**Sus scrofa Pumilio homolog 1 (PUM1)**

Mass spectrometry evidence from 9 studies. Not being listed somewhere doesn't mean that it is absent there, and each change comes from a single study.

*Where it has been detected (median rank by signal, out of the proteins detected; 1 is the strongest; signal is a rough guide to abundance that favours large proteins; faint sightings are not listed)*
- pancreatic ductal organoids: #2700 of 8300 (1 study)
- anterior pituitary cells: #2500 of 6400 (1 study)
- liver: #2500 of 5600 (1 study)
- pituitary gland: #2700 of 6400 (1 study)
- endometrium: #2700 of 5100 (1 study)
- lung: #2900 of 4600 (1 study)
- lung: #3500 of 6100 (1 study)
- pancreas: #3600 of 6500 (2 studies, 2700 to 4400)